Title: Intraflagellar transport protein 88 homolog (ift88.S) in Xenopus laevis [A0A1L8HAP4]

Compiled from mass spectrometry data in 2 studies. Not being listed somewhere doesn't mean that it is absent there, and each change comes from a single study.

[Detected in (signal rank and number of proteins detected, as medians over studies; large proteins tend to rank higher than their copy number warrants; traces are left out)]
- oocytes — #3000 of 5100 (1 study)

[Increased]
- Xenopus laevis A6-MCI kidney epithelial cells (inducible Multicilin); dexamethasone (16 h) vs not induced: 1.6-fold (n=3)
- Xenopus laevis A6-MCI kidney epithelial cells (inducible Multicilin); dexamethasone (24 h) vs not induced: 2.5-fold (n=3)
- Xenopus laevis A6-MCI kidney epithelial cells (inducible Multicilin); dexamethasone (48 h) vs not induced: 8.1-fold (n=3)
- Xenopus laevis A6-MCI kidney epithelial cells (inducible Multicilin); dexamethasone (72 h) vs not induced: 10-fold (n=3)